Title: Pabir1 P2R1A-PPP2R2A-interacting phosphatase regulator 1, Rattus norvegicus [Q6AYT4]

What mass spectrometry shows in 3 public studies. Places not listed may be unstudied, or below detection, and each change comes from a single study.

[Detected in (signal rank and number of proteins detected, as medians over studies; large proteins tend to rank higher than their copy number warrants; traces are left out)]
  PC12 cells  no. 1900 of 3900 (1 study)
  INS-1E cells  no. 6700 of 10000 (1 study)

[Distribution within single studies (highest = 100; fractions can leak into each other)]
  fractions of INS-1E cells: cytoplasm 100, whole 13, membranes 2

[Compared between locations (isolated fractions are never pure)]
  Rattus norvegicus INS-1E cells; cytoplasm vs total lysate: 5.3-fold higher (n=3)

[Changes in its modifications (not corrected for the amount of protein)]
  S269 phosphorylation (Q6AYT4): differentiated rat L6 myotubes; hyperosmotic stress vs untreated: 3.4-fold higher (n=3)